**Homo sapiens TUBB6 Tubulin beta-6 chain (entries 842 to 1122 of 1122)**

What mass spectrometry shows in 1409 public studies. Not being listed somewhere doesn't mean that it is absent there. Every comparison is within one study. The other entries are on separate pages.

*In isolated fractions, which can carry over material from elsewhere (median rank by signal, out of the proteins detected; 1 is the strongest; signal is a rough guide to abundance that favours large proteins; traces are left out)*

* MIA PaCa-2 cells, soluble fraction  no. 240 of 2000 (1 study)
* umbilical vein endothelial cells, mitochondria (Homo sapiens with Acinetobacter baumannii)  no. 270 of 2600 (1 study)
* MDA-MB-231 cells, cytosol  no. 360 of 4200 (1 study)
* cerebral cortex, microvessels  no. 440 of 6100 (1 study)
* HIPEC cells, extracellular vesicles  no. 270 of 2200 (1 study)
* blood plasma, extracellular vesicles  no. 250 of 1700 (2 studies, 140 to 350)
* myotubes, culture medium  no. 310 of 2500 (1 study)
* pancreatic cancer cell lines, cell surface  no. 370 of 3600 (1 study)
* HPDE6-C7 cells, cell-derived extracellular matrix  no. 150 of 570 (1 study)
* skin fibroblasts, extracellular vesicles  no. 150 of 520 (1 study)
* IMR-90 cells, soluble fraction  no. 540 of 7100 (1 study)
* 16HBE14o- cells, extracellular vesicles  no. 190 of 830 (1 study)
* N/TERT keratinocytes, cell surface  no. 340 of 2800 (1 study)
* MOLM-14 cells, extracellular vesicles  no. 350 of 2800 (1 study)
* angular gyrus, Sarkosyl-soluble fraction  no. 410 of 4000 (1 study)
* fibroblasts, mitochondria-enriched membranes  no. 360 of 3100 (1 study)
* HUVEC, extracellular matrix deposit  no. 270 of 1700 (1 study)
* parietal cortex, extracellular matrix  no. 160 of 590 (1 study)
* cancer-associated myofibroblasts, culture medium  no. 210 of 1000 (1 study)
* MCF10A cells, extracellular vesicles  no. 300 of 2100 (1 study)
* pancreatic stellate cells, culture medium  no. 310 of 2100 (1 study)
* retina, lysis buffer extract  no. 460 of 4400 (1 study)
* Huh7 cells, polysomes (Homo sapiens with Zika virus)  no. 210 of 960 (1 study)
* BEAS-2B cells, nucleus  no. 420 of 3600 (1 study)
* HEK293 cells, soluble fraction  no. 460 of 4300 (1 study)
* HEK293 cells, polysome fractions 11-20  no. 340 of 2300 (1 study)
* iPSC-derived cardiac fibroblast matrix, decellularized extracellular matrix  no. 540 of 5700 (1 study)
* 16HBE14o- cells, microvesicles  no. 440 of 3800 (1 study)
* HEK293 cells, cytosol  no. 430 of 3500 (1 study)
* THP-1 macrophages, lipid droplets  no. 300 of 1600 (1 study)
* retina, RIPA buffer extract  no. 520 of 4600 (1 study)
* MDA-MB-231 cells, extracellular vesicles  no. 340 of 1900 (3 studies, 45 to 480)
* fetal cortex cerebroids, soluble ECM fraction  no. 410 of 2800 (1 study)
* Huh7 cells, polysomes  no. 250 of 990 (1 study)
* Huh7 cells, polysomes (Homo sapiens with Dengue virus)  no. 240 of 880 (1 study)
* U2OS cells, mitochondria-enriched membranes  no. 510 of 3900 (1 study)
* MDA-MB-231 cells, nucleus  no. 590 of 4600 (1 study)
* fetal cortex cerebroids, cellular CHAPS-soluble fraction  no. 460 of 2700 (1 study)
* H1299 cells, nuclear inclusions  no. 520 of 3300 (1 study)
* fetal cortex cerebroids, insoluble extracellular matrix fraction  no. 460 of 2500 (1 study)
* C-33 A cells, cytoplasm  no. 440 of 2300 (1 study)
* SK-OV-3 cells, extracellular vesicles  no. 330 of 1200 (1 study)
* cardiac progenitor cells, extracellular vesicles  no. 360 of 1300 (1 study)
* NGP cells, plasma membrane  no. 740 of 5500 (1 study)
* MDA-MB-231 cells, sheddome supernatant  no. 480 of 2100 (1 study)
* iPSC-derived astrocytes, extracellular vesicles (Homo sapiens with JC polyomavirus)  no. 630 of 3600 (1 study)
* PANC-1 cells, cell surface  no. 410 of 1400 (1 study)
* 16HBE14o- cells, microvesicles (Homo sapiens with Mycobacteroides abscessus)  no. 720 of 4500 (1 study)
* virions (Zaire ebolavirus with Homo sapiens)  no. 620 of 3300 (1 study)
* iPSC-derived astrocytes, extracellular vesicles  no. 660 of 3600 (1 study)
* Expi293F cells, extracellular vesicles  no. 600 of 2900 (1 study)
* HT-1197 cells, amyloid fraction  no. 430 of 1500 (1 study)
* NBL-S cells, plasma membrane  no. 780 of 4800 (1 study)
* fibroblasts, mitochondria  no. 560 of 2300 (1 study)
* breast fibroblasts, extracellular vesicles  no. 500 of 1900 (1 study)
* U2OS cells, mitochondrial membranes  no. 710 of 3600 (1 study)
* K562 cells, lysosomal insoluble fraction  no. 700 of 3600 (1 study)
* NCI-H358 cells in decellularized lung scaffold, extracellular matrix extract (Homo sapiens with Rattus norvegicus)  no. 660 of 3000 (1 study)
* MOLM-13 cells, mitochondria  no. 580 of 2100 (1 study)
* ARH-77 cells, cell surface  no. 650 of 2500 (1 study)
* P493-6 cells, membranes  no. 680 of 2700 (1 study)
* U2OS cells, nucleus  no. 730 of 3100 (1 study)
* HCT116 cells, cytoplasm  no. 720 of 3000 (2 studies, 670 to 780)
* aorta, whole extract  no. 590 of 2000 (1 study)
* MCF7 cells, extracellular vesicles  no. 690 of 2600 (1 study)
* SH-SY5Y cells, cell surface  no. 650 of 2300 (1 study)
* HEK293T cells, extracellular vesicles  no. 620 of 2100 (1 study)
* umbilical vein endothelial cells, mitochondria  no. 760 of 2900 (1 study)
* HUVEC, culture medium  no. 780 of 3100 (1 study)
* RS4;11 cells, cell surface  no. 740 of 2600 (1 study)
* iPSC-derived motor neurons, synaptosomes  no. 830 of 3300 (1 study)
* MDA-MB-231 cells, membranes  no. 950 of 4300 (1 study)
* LAPC-4 cells, extracellular vesicles  no. 1100 of 5600 (1 study)
* neuroblastoma xenograft, plasma membrane  no. 1000 of 4400 (1 study)
* glioblastoma cells, mitochondria-associated membranes  no. 1400 of 7500 (1 study)
* amniotic fluid, extracellular vesicles  no. 1100 of 4100 (2 studies, 860 to 1300)
* kidney organoids, extracellular matrix  no. 1000 of 3500 (1 study)
* foreskin fibroblasts, nucleus  no. 1200 of 4500 (1 study)
* cancer-associated fibroblasts, culture medium  no. 1100 of 4100 (1 study)
* HCT116 cells, nucleus  no. 1100 of 3500 (1 study)
* Huh7 cells, cytoplasm  no. 1400 of 5700 (1 study)
* HCT116 cells, membranes  no. 1100 of 3800 (1 study)
* angular gyrus, sarkosyl-insoluble fraction  no. 1200 of 4000 (1 study)
* metastatic melanoma tissue, extracellular vesicles  no. 1500 of 6000 (1 study)
* NB-EBC1 cells, plasma membrane  no. 1400 of 5000 (1 study)

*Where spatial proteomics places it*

* cytosol  U2OS cells, NCI-H727 cells, HFFF2 cells, HEK293 cells, SGBS adipocytes, SGBS preadipocytes, THP-1 cells, iNeurons, iPSC-CMs, CFBE41o- cells, A549 cells
* dense cytosol  MRC-5 cells, fibroblasts
* cytoplasm  MRC-5 cells, fibroblasts

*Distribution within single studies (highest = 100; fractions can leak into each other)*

* pleura cancer cell lines 100, thyroid cancer cells 95, bone cancer cell lines 54, soft tissue cancer cell lines 51, down to biliary tract cancer cell lines 12
* HBMEC/ciB cells plasma membrane 100, HBMEC/ciB cells crude membranes 80, hCMEC/D3 cells plasma membrane 54, hCMEC/D3 cells crude membranes 46
* MDA-MB-157 cells 100, HCC38 cells 85, SUM149PT cells 68, HCC1143 cells 65, down to HCC1419 cells 27
* hepatic stellate cells 100, liver sinusoidal endothelial cells 95, Kupffer cells 4, hepatocytes 1
* foreskin fibroblasts 100, embryoid bodies 27, induced pluripotent stem cells 26
* induced pluripotent stem cells 100, HT-29 cells 2, RKO cells 2
* ECRF24 cells 100, Caki-1 cells 60, Caki-2 cells 33, ACHN cells 33, down to A-498 cells 26
* KOPN-8 cells cell surface 100, RS4;11 cells cell surface 94, SEM cells cell surface 94, BV-173 cells cell surface 88, down to BEL-1 cells cell surface 49
* HCC1937 cells 100, T47D cells 99, MCF7 cells 60, MDA-MB-415 cells 35, down to BT-20 cells 6
* THP-1 cells 100, SIG-M5 cells 74, Kasumi-1 cells 61, Mono-Mac-6 cells 56, down to PL-21 cells 1
* G-361 cells 100, RPMI-7951 cells 41, A375 cells 32, SK-MEL-3 cells 30, down to SK-MEL-1 cells 24
* CCRF-SB cells 100, HAL-01 cells 84, 697 cells 80, RCH-ACV cells 77, down to MHH-CALL-4 cells 17
* TT cells 100, KYSE-270 cells 66, COR-L24 cells 63, SU.86.86 cells 43
* foreskin fibroblasts 100, 2102Ep cells 27, embryonic stem cells 10
* HFE cells 100, NUGC cells 13, MKN cells 7
* HUVEC 100, iPSC-derived endothelial cells 46, induced pluripotent stem cells 3
* SK-N-AS cells 100, CAL-33 cells 98, HEK293T cells 49, Jurkat cells 18
* adipocytes 100, white adipose tissue 82, stromal vascular fraction 27
* U2OS cells 100, RPE1 cells 92, HEK293T cells 38, HCT116 cells 36
* SNU-182 cells 100, HLF cells 73, HLE cells 44, Huh7 cells 42, down to Hep3B cells 8
* LPS141 cells 100, BLM cells 91, NCI-H1975 cells 50, SK-MEL-147 cells 49, down to MCF7 cells 15
* cancer-associated fibroblasts culture medium 100, pancreatic cancer cell lines culture medium 72, lung cancer cell lines culture medium 55, colorectal cancer cell lines culture medium 53
* PANC-1 cells 100, Panc 10.05 cells 68, MIA PaCa-2 cells 63, SW1990 cells 46, down to HPAC cells 1
* GAMG cells 100, K562 cells 31, MCF7 cells 28, U2OS cells 22, down to RKO cells 3
* NCI-H1975 cells culture medium 100, NCI-H23 cells culture medium 82, NCI-H1437 cells culture medium 18
* ES-2 cells 100, SK-OV-3 cells 59, JHOC-5 cells 48, CaOV3 cells 44, down to OVSAHO cells 11
* gastric tumor stroma 100, gastric tumor tissue 47, gastric tumor tissue immune cells 38
* fractions of neural stem cells: cytosol 100, whole 71, nucleus 28
* K562 cells 100, NOMO-1 cells 62, MOLM-16 cells 43
* fractions of MDA-MB-231 cells: small extracellular vesicles 100, motile vesicles 42, blebbisomes 36, large extracellular vesicles 15

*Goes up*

* CR-1-31-B (10 nM, 36 h) vs DMSO — human A375 melanoma cells — 1.9x (n=4)
* CR-1-31-B (10 nM, 36 h) vs DMSO — BRAF-inhibitor-resistant human A375R melanoma cells selected with PLX4032 — 1.7x (n=4)
* term vs second trimester gestation — extracellular vesicles isolated from human amniotic fluid — 2.4x (n=6)
* EBV infection (4 days) vs uninfected — primary B cells isolated from human peripheral blood and cultured — 2.1x (n=3)
* EBV infection (7 days) vs uninfected — primary B cells isolated from human peripheral blood and cultured — 2.4x (n=3)
* EBV infection (14 days) vs uninfected — primary B cells isolated from human peripheral blood and cultured — 2.2x (n=3)
* EBV infection (28 days) vs uninfected — primary B cells isolated from human peripheral blood and cultured — 2.3x (n=3)
* BT-549 triple-negative breast cancer cells vs non-tumorigenic MCF-10A cells — human BT-549 breast cancer cells vs human MCF-10A breast epithelial cells — 1.6x (n=9)
* SARS-CoV-2 infection (24 h) vs mock — human Calu-3 cells — 1.5x (n=3)
* toxic epidermal necrolysis vs healthy skin — pan-cytokeratin-positive keratinocytes laser-microdissected from FFPE skin biopsies of people — 2.3x (n=5)
* invasive carcinoma vs FOXJ1-negative epithelium — laser-microdissected epithelial cells from human fallopian tube lesions and high-grade serous carcinoma — 1.6x (n=6)
* TGFB1 (10 ng/mL, 48 h) vs untreated — human HCCLM3 hepatocellular carcinoma cells — 1.7x (n=3)
* BRG1 knockout after 8 months vs early time point — human HCT116 colorectal cancer cells — 2.6x (n=2)
* Barth syndrome vs non-failing donors — left ventricular heart tissue of humans — 1.9x (n=13)
* COX6B1 knockout vs wild type — human HEK293 cells — 2.2x (n=3)
* ATP5F1B knockout vs wild type — human HEK293 cells — 2.2x (n=3)
* MG132 vs DMSO in cysteine-free medium — human HEK293T cells — 2.2x (n=4)
* MLN4924 vs DMSO in cysteine-free medium — human HEK293T cells — 1.8x (n=4)
* day 12 of hepatogenic differentiation vs day 0 undifferentiated — human induced pluripotent stem cells undergoing hepatogenic differentiation — 2.8x (n=4)
* HNF4A DNA-binding domain deletion vs wild type, at day 16 — immature hepatocytes (day 16 of differentiation) derived from human embryonic stem cells — 2.7x (n=4)
* day 40 neurons vs undifferentiated iPSCs — human iPSC-derived NGN2-induced glial-free excitatory neurons (igNeurons) differentiated from iPSCs — 1.7x (n=3)
* lesional vs non-lesional skin of psoriasis patients — laser-microdissected inner epidermis (excluding stratum corneum) of human skin biopsies — 1.6x (n=8)
* lesional psoriasis skin vs healthy control skin — laser-microdissected inner epidermis (excluding stratum corneum) of human skin biopsies — 1.9x (n=8)
* day 60 vs day 5 of maturation, wild type — human iPSC-derived cardiomyocytes — 4.3x (n=3)
* day 60 vs day 5 of maturation, cTnC D65A mutant — human iPSC-derived cardiomyocytes — 2.3x (n=3)
* iPSC-derived endothelial cells (day 21) vs undifferentiated iPSCs — human iPSC-derived endothelial cells vs human induced pluripotent stem cells — 14x (n=3)
* day 17 of differentiation vs day 0 — human induced pluripotent stem cells differentiated into keratinocytes in culture — 2.4x (n=5)
* day 3 of neuronal differentiation vs undifferentiated iPSCs — human KOLF2.1J iPSCs differentiated into neurons in culture — 2.3x (n=5)
* day 7 of neuronal differentiation vs undifferentiated iPSCs — human KOLF2.1J iPSCs differentiated into neurons in culture — 4.8x (n=5)
* day 10 of neuronal differentiation vs undifferentiated iPSCs — human KOLF2.1J iPSCs differentiated into neurons in culture — 7.5x (n=5)
* day 14 of neuronal differentiation vs undifferentiated iPSCs — human KOLF2.1J iPSCs differentiated into neurons in culture — 7.3x (n=5); this study has 2 more such comparisons
* day 3 vs day 0 of doxycycline-induced NGN3 differentiation — human NGN3-inducible iPSC-derived neurons (NGN3m line) differentiated in culture — 1.9x (n=3)
* day 5 vs day 0 of doxycycline-induced NGN3 differentiation — human NGN3-inducible iPSC-derived neurons (NGN3m line) differentiated in culture — 1.6x (n=3)
* day 4 of differentiation vs day 0 iPSCs — human Ff-I01 iPSCs differentiated into hepatocyte-like cells in 2D culture — 1.5x (n=2)
* RNF19B activation vs non-targeting control, both after CTL019 CAR-T cells — human JeKo-1 mantle cell lymphoma cells with CRISPR activation — 1.8x (n=3)
* ATP6V1E1 knockdown vs non-targeting control — lysosomes isolated by Lyso-IP from human K562 CRISPRi cells (total lysosomal extract) — 1.5x (n=3)
* polyomavirus BK nephropathy vs stable graft function control — formalin-fixed paraffin-embedded kidney transplant biopsies from patients — quantified only in BK nephropathy (n=5, technical repeats)
* day 34 vs day 22 of differentiation — kidney organoids differentiated from human induced pluripotent stem cells — 2.8x (n=3)
* differentiation day 3 (72 h) vs proliferating myoblasts (day -1) — immortalized human KM155C25 skeletal muscle satellite cells — 1.4x (n=3)
* differentiation day 4 (96 h) vs proliferating myoblasts (day -1) — immortalized human KM155C25 skeletal muscle satellite cells — 1.5x (n=3)
* RUNX1 depletion vs control — RNA-crosslinked protein interphase (OOPS) from human KU812 cells — 1.5x (n=3)
* HFrEF without right ventricular dysfunction vs non-failing donor hearts — left ventricular myocardium of human hearts — 4.3x (n=10)
* HFrEF with right ventricular dysfunction vs non-failing donor hearts — left ventricular myocardium of human hearts — 4.6x (n=10)
* lymphocyte-rich hepatocellular carcinoma vs adjacent normal tissue — formalin-fixed paraffin-embedded liver tissue from patients with hepatocellular carcinoma — 2.3x (n=13)
* CL1-5 cell line vs CL1-0 cell line — membrane proteins from human lung adenocarcinoma cell lines — 5.5x (n=3)
* classical Hodgkin lymphoma cells vs small lymphocytic lymphoma cells — laser-microdissected cells from FFPE lymph node tissue of a patient with composite lymphoma — 2.4x (n=4, technical repeats)
* M1 macrophages vs monocytes — monocyte-derived myeloid cells from healthy human blood donors vs monocytes from healthy human blood donors — 8.6x (n=3)
* M2 macrophages vs monocytes — monocyte-derived myeloid cells from healthy human blood donors vs monocytes from healthy human blood donors — 11x (n=3)
* TGF-β1 (10 days) vs untreated — human MCF10A cells — 1.3x (n=2)
* FGF2 (24 h) vs control — human MCF-7 breast cancer cells — 2.2x (n=3)
* FGF4 (24 h) vs control — human MCF-7 breast cancer cells — 2x (n=3)
* palbociclib (7 days) vs DMSO, in serum-containing medium — human MDA-MB-231 breast cancer cells — 1.7x (n=2)
* palbociclib (7 days) vs DMSO, serum-free medium for the last 24 h — human MDA-MB-231 breast cancer cells — 1.7x (n=3)
* PMA (96 h) vs untreated — human MO3.13 oligodendroglial cell line — 1.9x (n=3)
* PMA vs untreated — human MO3.13 oligodendroglial cell line — 2.2x (n=3)
* M1 polarization (LPS + IFN-gamma) vs M2 polarization (IL-4 + IL-13) — in vitro polarized macrophages derived from blood monocytes of healthy donors — 1.7x (n=3)
* IGF1 supplementation vs none, day 5 of differentiation — primary human myotubes differentiated in culture from skeletal muscle myoblasts in serum-free medium — 1.6x (n=4)
* day 10 vs day 1 of differentiation, without IGF1 — primary human myotubes differentiated in culture from skeletal muscle myoblasts in serum-free medium — 2.1x (n=4)
* day 10 vs day 1 of differentiation, with IGF1 — primary human myotubes differentiated in culture from skeletal muscle myoblasts in serum-free medium — 2.9x (n=4)
* neural progenitor cells vs pluripotent stem cells — neural progenitor cells differentiated from human induced pluripotent stem cells vs human induced pluripotent stem cells — 2.1x (n=6)
* acinar cell carcinoma vs normal — formalin-fixed paraffin-embedded pancreas tissue from people — 1.6x (n=9)
* pancreatic ductal adenocarcinoma vs normal — formalin-fixed paraffin-embedded pancreas tissue from people — 2.4x (n=9)
* signet ring carcinoma cells vs non-cancerous epithelial cells — laser-microdissected cells from formalin-fixed prostate tissue of a patient with signet ring cell carcinoma — 2.4x (n=3)
* STAU1 knockdown vs control — human RD embryonal rhabdomyosarcoma cells — 1.8x (n=3)
* 12 h after enzymatic dissociation vs undissociated monolayer — human induced pluripotent stem cell-derived retinal pigment epithelium monolayers — 1.4x (n=3)
* 48 h after enzymatic dissociation vs undissociated monolayer — human induced pluripotent stem cell-derived retinal pigment epithelium monolayers — 2.1x (n=3)
* HFrEF without right ventricular dysfunction vs non-failing donor hearts — right ventricular myocardium of human hearts — 3.5x (n=10)
* HFrEF with right ventricular dysfunction vs non-failing donor hearts — right ventricular myocardium of human hearts — 4x (n=10)
* palbociclib alone (enlarged) vs palbociclib plus Torin1 for 6 days — human RPE1 cells arrested in G1 with palbociclib — 1.4x (n=3)
* enlarged cells vs contact-inhibited cells, both in palbociclib for 6 days — human RPE1 cells arrested in G1 with palbociclib — 1.4x (n=3)
* differentiated vs undifferentiated, wild type — human SH-SY5Y neuroblastoma cells — 1.5x (n=3)
* FT671 vs DMSO, undifferentiated — human SH-SY5Y neuroblastoma cells — 1.6x (n=3)
* 7 days after wounding vs 1 day after wounding — full-thickness skin biopsies from leg wounds of healthy older adults — 1.6x (n=14)
* hypoxia vs normoxia, both at pH 7.4 — human SW1222 colorectal cancer cells — 1.5x (n=3)
* BAP1 overexpression vs control, after syncytiotrophoblast differentiation — syncytiotrophoblasts differentiated in culture from human trophoblast stem cells — 1.7x (n=3)
* day 60 vs day 40 — intact dorsal forebrain-enriched telencephalic organoids grown from human H9 embryonic stem cells — 1.3x (n=3)

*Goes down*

* thalidomide-degrader-resistant vs parental — human A1847 ovarian cancer cells — 1.7x (n=4)
* adipogenic differentiation (14 days) vs undifferentiated — human bone marrow-derived mesenchymal stromal cells expanded in culture — 2.2x (n=5)
* c9+FTLD-TDP vs healthy control — brain tissue from human donors — 1.7x (n=10)
* TWS119 (7 µmol/L) vs DMSO — chronically stimulated human primary CD8+ T cells expanded in culture — 2x (n=3)
* differentiated cells vs stem cells — differentiated epithelial cells of human colon organoids grown in vitro vs stem cells of human colon organoids grown in vitro — 1.7x (n=3)
* colorectal cancer vs adenoma — colorectal carcinoma tissue vs colorectal adenoma tissue — 1.6x (n=30)
* everolimus vs DMSO — CT5-3hTERT cancer-associated fibroblast spheroids — 1.6x (n=3)
* FBL knockdown vs scrambled control, 96 h — cultured human cells — 1.4x (n=3)
* STM METTL3 inhibitor vs DMSO — cultured human cells — 1.4x (n=4)
* conversion into adipocyte-like cells vs non-converted fibroblasts — normal human dermal fibroblasts cultured in vitro — 1.9x (n=6)
* 14 days of differentiation (PBS) vs undifferentiated — human neural stem cells differentiated in culture for 14 days vs human neural stem cells in culture — 2.1x (n=3)
* 90 days of differentiation vs undifferentiated stem cells — human neocortex-derived neuroepithelial stem cell cultures — 3.1x (n=3)
* 120 days of differentiation vs undifferentiated stem cells — human neocortex-derived neuroepithelial stem cell cultures — 1.8x (n=2)
* 5 µM clomiphene citrate (24 h) vs untreated — secretome of human fallopian tube secretory epithelial cells expanded in culture from tubal tissue — 1.5x (n=3)
* HCMV infection (72 h) vs mock, in wild-type cells — human HFF-1 foreskin fibroblasts — 1.6x (n=4)
* Ngn2-induced neurons (18 days) vs hiPSCs — human hiPSC-derived Ngn2-induced neurons vs human hiPSCs — 1.6x (n=2)
* iPSC 201B7 vs parental dermal fibroblasts — human induced pluripotent stem cells 201B7 vs human dermal fibroblasts HDF1388 in culture — 12x (n=3)
* aneurysm tissue without thrombus vs control aorta — infrarenal abdominal aorta tissue from human adults — 2.2x (n=5)
* day 13 of differentiation vs day 0 iPSCs — human Ff-I01 iPSCs differentiated into hepatocyte-like cells in 2D culture — 1.9x (n=3)
* day 17 of differentiation vs day 0 iPSCs — human Ff-I01 iPSCs differentiated into hepatocyte-like cells in 2D culture — 4.3x (n=2)
* day 21 of differentiation vs day 0 iPSCs — human Ff-I01 iPSCs differentiated into hepatocyte-like cells in 2D culture — 2.8x (n=3)
* basal-out suspension culture vs Matrigel culture, both in differentiation medium for 6 days — human jejunal enteroids derived from adult stem cells — 2.8x (n=4)
* activation for 6 h vs unstimulated — human Jurkat T cells — 3.7x (n=3)
* chronic BRAF-inhibitor resistant vs parental, both DMSO-treated — human K029A melanoma cells — 1.8x (n=3)
* hepatocellular carcinoma vs intrahepatic cholangiocarcinoma on normal liver — fresh-frozen tumour tissue from patients with liver or bile duct cancers — 4.5x (n=6)
* severe alcohol-related hepatitis vs alcohol-related cirrhosis — RIPA-insoluble protein fraction of human liver tissue — 1.7x (n=11)
* LNCaP prostate cancer cells vs benign RWPE-1 cells, both in MEM — human LNCaP prostate cancer cells vs human RWPE-1 benign prostate epithelial cells — 5.4x (n=3)
* co-culture with neural progenitor cells vs spheroids alone — human MCF-7 breast cancer cells FACS-sorted from 3D spheroids — 1.4x (n=4)
* tamoxifen-resistant (TAMR) vs parental, both serum-starved and unstimulated — human MCF7 breast cancer cells — 1.8x (n=3)
* tamoxifen-resistant (TAMR) cells with 4-hydroxytamoxifen vs parental cells in normal medium — human MCF7 breast cancer cells — 2.5x (n=3)
* TGFb1 (20 ng/ml, 5 h) vs untreated, both with control siRNA — conditioned medium of immortalized Duchenne muscular dystrophy human myotubes — 1.9x (n=3)
* day 21 neural stem cells vs day 0 iPSCs — 3D neural stem cell spheroids derived from human SBAD2 iPSCs by neural induction vs human SBAD2 induced pluripotent stem cells — 1.7x (n=5)
* wheldone (1 µM, 24 h) vs DMSO — human OVCAR3 ovarian cancer cells — 1.6x (n=3)
* day 59 duct-like organoids vs day 13 pancreatic progenitors — pancreatic cells differentiated in vitro from human embryonic stem cell line HUES8 — 1.6x (n=3)
* PC3 prostate cancer cells vs benign RWPE-1 cells, both in MEM — human PC3 prostate cancer cells vs human RWPE-1 benign prostate epithelial cells — 1.6x (n=3)
* doxycycline-induced EWSR1-FLI1 knockdown vs untreated — human POE Ewing sarcoma cells with doxycycline-inducible EWSR1-FLI1 shRNA — 1.7x (n=3)
* differentiation for 10 days vs undifferentiated, wild type — human SH-SY5Y neuroblastoma cells — 1.6x (n=3)
* periprosthetic joint infection vs non-infectious arthroplasty failure — sonicate fluid from arthroplasty components removed at revision surgery from people — 3.2x (n=24)
* FB23-2 (8 µM, 24 h) vs DMSO — patient-derived SU-DIPGXIII diffuse midline glioma cells — quantified only in DMSO control (n=3)
* SW620 vs SW480 cells — human SW620 colorectal adenocarcinoma cells vs human SW480 colorectal adenocarcinoma cells — 2.2x (n=3)
* TNF plus cycloheximide (24 h) vs before treatment — culture supernatant of human THP-1 cells — 2x (n=4)

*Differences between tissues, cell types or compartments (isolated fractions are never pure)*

* embryonal carcinoma cells vs foreskin fibroblasts — Homo sapiens — 3.3x lower (n=3)
* primary adipocytes vs stromal vascular fraction — Homo sapiens — 3.8x higher (n=7)
* EV-rich SEC fraction vs bulk protein SEC fraction — Homo sapiens ascites — 13x higher (n=12)
* CAF secretome vs colorectal cancer cell secretome — Homo sapiens culture medium — 1.7x higher (n=9)
* cancer-associated fibroblasts vs cancer cell lines — Homo sapiens — 3.4x higher (n=3)
* cortical plate vs ventricular zone — microdissected layers of human developing neocortex — 2.1x higher (n=4, technical repeats)
* nucleus vs cytoplasm in mock-infected cells — Homo sapiens cultured cells — 26x lower (n=4)
* embryonic stem cells vs foreskin fibroblasts — Homo sapiens — 9.7x lower (n=3)
* epithelium overlying fibroblastic foci vs IPF alveoli — laser-capture microdissected formalin-fixed lung tissue from humans — 2x higher (n=11)
* FOXJ1-positive vs FOXJ1-negative epithelium — laser-microdissected epithelial cells from human fallopian tube lesions and high-grade serous carcinoma — 1.7x lower (n=25)
* fibroblastic focus vs adjacent alveoli — Homo sapiens — 1.7x higher (n=6)
* fibroblastic foci vs IPF alveoli — laser-capture microdissected formalin-fixed lung tissue from humans — 4.2x higher (n=12)
* fibroblasts vs iPSCs — Homo sapiens — 3.8x higher (n=3)
* foreskin fibroblasts vs H9 embryonic stem cells — Homo sapiens — 1.7x higher (n=3)
* foreskin fibroblasts vs HS980 embryonic stem cells — Homo sapiens — 1.5x higher (n=3)
* nuclear vs cytoplasmic fraction, mock-infected — Homo sapiens foreskin fibroblasts — 8.1x lower (n=3)
* tumor cell regions vs cancer-associated fibroblast regions — Homo sapiens — 2x lower (n=3)
* yellow vs red HAVOC partition — FFPE IDH-wild-type glioblastoma tissue sections — 1.5x higher (n=3)
* HBMEC/ciB vs hCMEC/D3 plasma membrane — Homo sapiens plasma membrane — 1.9x higher (n=3)
* immortalized HCMEC/D3 cells vs primary HBMVEC — Homo sapiens — 1.8x lower (n=3)
* nuclear fraction vs cytoplasmic fraction — Homo sapiens HEK293F cells — 9.8x lower (n=4)
* hepatic stellate cells vs hepatocytes — Homo sapiens — 210x higher (n=3)
* HLE cells vs PH5CH hepatocytes — Homo sapiens — 1.7x higher (n=3)
* HT-29 cells vs iPSCs — Homo sapiens — 40x lower (n=3)
* HUVECs vs iPSCs — Homo sapiens — 23x higher (n=3)
* hiPS cells vs HEK293 cells, both carrying inducible KRAB-dCas9 — Homo sapiens — 3.9x higher (n=3)
* neurites vs somata, wild-type ZNF804A — Homo sapiens iPSC-derived cortical neurons — 2x higher (n=5)
* KURAMOCHI vs OVSAHO cells — Homo sapiens — 3.5x higher (n=6)
* KURAMOCHI vs NIHOVCAR3 cells — Homo sapiens — 1.8x higher (n=6)
* liver sinusoidal endothelial cells vs hepatocytes — Homo sapiens — 200x higher (n=3)
* MoVes vs small EVs — extracellular vesicles from human MDA-MB-231 breast cancer cells — 2.2x lower (n=3)
* extracellular vesicle fraction vs soluble factor fraction — serum-free conditioned medium of human MRC5 lung fibroblasts — 3.8x higher (n=5)
* nucleus vs whole cell input — human neural stem cells — 2.5x lower (n=4)
* nucleus vs cytosol — human neural stem cells — 3.4x lower (n=4)
* hSYN1::dTomato+ neurons vs SOX2::EGFP+ progenitors at day 60 — Homo sapiens — 1.9x lower (n=3)
* hSYN1::dTomato+ neurons vs SOX2::EGFP+ progenitors at day 90 — Homo sapiens — 2.3x lower (n=3)
* hSYN1::dTomato+ neurons vs SOX2::EGFP+ progenitors at day 120 — Homo sapiens — 1.8x lower (n=3)
* ductal organoids vs exocrine tissue — Homo sapiens — 2.7x higher (n=2)
* islets vs exocrine tissue, non-pregnant — Homo sapiens — 2x lower (n=6)
* stroma vs tumor epithelium — Homo sapiens — 3.7x higher (n=15)
* PC3 vs 22RV1 cells, both vehicle controls in full medium — Homo sapiens — 2x lower (n=2)
* RKO cells vs iPSCs — Homo sapiens — 47x lower (n=3)
* small membrane-bound remnants vs cell lysate — human SW480 colorectal cancer cells — 3.4x higher (n=3)
* fibroblast-like synoviocytes vs mesenchymal stromal cells — Homo sapiens — 1.5x lower (n=5)
* whole adipose tissue vs stromal vascular fraction — Homo sapiens — 3.1x higher (n=7)